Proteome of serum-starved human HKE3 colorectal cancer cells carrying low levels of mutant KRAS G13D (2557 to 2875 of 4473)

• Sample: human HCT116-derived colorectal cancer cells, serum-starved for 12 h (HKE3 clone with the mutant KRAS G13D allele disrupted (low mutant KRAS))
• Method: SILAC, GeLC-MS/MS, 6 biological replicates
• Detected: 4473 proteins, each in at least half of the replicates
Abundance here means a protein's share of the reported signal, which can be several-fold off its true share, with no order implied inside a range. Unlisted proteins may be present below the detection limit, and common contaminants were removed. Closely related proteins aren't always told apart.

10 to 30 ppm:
• AAMP
• ABLIM1
• ACADS
• ADAM10
• AHNAK2
• ANAPC7
• AP1M1
• APIP
• APOBEC3C
• ARHGAP17
• ARHGEF7
• ARL2BP
• ARMC1
• ARPP19
• ASAH1
• ATG5
• ATL2
• ATP2B4
• ATP6AP2
• ATPAF2
• BANF1
• BAX
• BRAT1
• C9orf78
• CA13
• CASP7
• CAV2
• CC2D1A
• CD63
• CDC26
• CDK4
• CDKN2AIPNL
• CHTF18
• CIAO2A
• CIRBP
• CLEC4F
• COA4
• COG2
• COG5
• COMMD8
• COX15
• CPT1A
• CREB1
• CSTF1
• CUL4A
• CYBC1
• DARS2
• DBR1
• DBT
• DCAF16
• DCAF7
• DCTN4
• DCUN1D1
• DDI2
• DEF6
• DGLUCY
• DIMT1
• DNAJB6
• DOHH
• DUS3L
• EDC3
• EHBP1
• EHBP1L1
• EIF2AK2
• EIF2AK4
• EMC6
• ENDOD1
• EPB41
• EPS15L1
• ERBIN
• ERMP1
• EXOC3
• FADD
• FAM169A
• FAM98A
• FBXO22
• FECH
• FHIT
• FIP1L1
• FKBP9
• FNDC3A
• FUCA2
• GATAD2B
• GATC
• GBA1
• GCA
• GLB1
• GOLGA7
• GOLM1
• GOLPH3L
• GSDMD
• GSTT2B/GSTT2
• GUK1
• HARS2
• HCCS
• HDAC6
• HERC2
• HERC4
• HGH1
• HTT
• IAH1
• IGF2BP2
• ILVBL
• INTS5
• IQGAP3
• IRF2BP2
• ISCU
• ITGB5
• JAK1
• KIF15
• KIF2A
• KLC3
• KLHDC4
• KYAT3
• LANCL2
• LARS2
• LEMD3
• LRSAM1
• LSM5
• LSM7
• MAIP1
• MAN2B1
• MAOB
• MAPKAPK3
• MCFD2
• MEMO1
• MID1IP1
• MIEN1
• MKI67
• MMS22L
• MOB4
• MORF4L1
• MRPL19
• MRPL46
• MRPL55
• MRPL57
• MRPL58
• MRPS27
• MRTO4
• MSMO1
• MYO5C
• MYO9B
• NDUFAF2
• NRBP1
• NRDE2
• NTPCR
• NUDT19
• OARD1
• OCLN
• OVCA2
• PACSIN3
• PAK1
• PAK4
• PALLD
• PALS2
• PARN
• PBRM1
• PCDH1
• PCM1
• PDZD8
• PEA15
• PELO
• PEX11B
• PIGS
• PIN4
• PLEKHF1
• PLEKHF2
• PMAIP1
• PNN
• POLA1
• POLR1E
• POLR2D
• POLR2G
• POLR3C
• PPM1A
• PPWD1
• PRAF2
• PRIM2
• PRKAA1
• PRRC2A
• PSME3IP1
• PTCD3
• PTGR2
• QSOX2
• QTRT2
• RAB39A
• RAB9A
• RABGAP1
• RAD21
• RAMAC
• RBBP5
• RDH14
• RGPD3/RGPD4/RGPD2
• RHOF
• RNASEH2A
• RPUSD2
• RRAS2
• SAAL1
• SBNO1
• SCPEP1
• SCYL1
• SDF2
• SEC62
• SEC63
• SEPHS1
• SHOC2
• SIPA1
• SMARCD2
• SMYD5
• SNW1
• SOX9/SOX8/SOX10
• SPAG7
• SPINT2
• SPRYD4
• SRA1
• SRC
• STRN4
• STX3
• SUGP1
• SULT1A4/SULT1A3
• SWAP70
• TAB1
• TAF2
• TAOK1
• TERF2IP
• TFB2M
• THG1L
• TJP3
• TMEM11
• TMEM256
• TMEM97
• TRIM47
• TTC9C
• TUBAL3
• TUBB2B
• TXLNB
• TXNL4A
• UBE2C
• UBL5
• UBXN4
• UCK2
• URB1
• UTP25
• VPS18
• VPS25
• WAPL
• WASHC2C/WASHC2A
• XPNPEP3
• YBX3
• YIF1B
• ZFAND1
• ZRANB2

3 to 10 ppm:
• ACAP2
• ADO
• ARMC10
• ARPC1A
• ATXN2
• BCL2L1
• BLOC1S1
• CHAC2
• CHMP6
• CPNE7
• DDX20
• EPS8
• FAHD1
• FMC1
• GET4
• GINS4
• GTPBP1
• HEATR6
• HSF1
• HSPA13
• IKBKG
• LCN2
• LYRM4
• LYRM7
• MAGT1
• MCRIP1
• MET
• METTL3
• MRPS16
• MRPS7
• NEDD1
• NEK7
• NUP153
• NUP35
• PAXBP1
• PLP2
• PNPLA6
• POGLUT1
• POLDIP3
• POLG2
• POLR1B
• POLR1D
• PPIP5K2
• PPM1B
• QTRT1
• RABIF
• RAVER1
• RRP9
• RTCA
• SCO2
• SLC25A13
• SMIM12
• SPCS1
• STRN
• STX10
• TIMELESS
• TSSC4
• UQCC2
• USP34
• UTP6
• VAC14
• VAMP7
• VTI1A
• XRCC1
• YAP1
• YJU2
• ZZEF1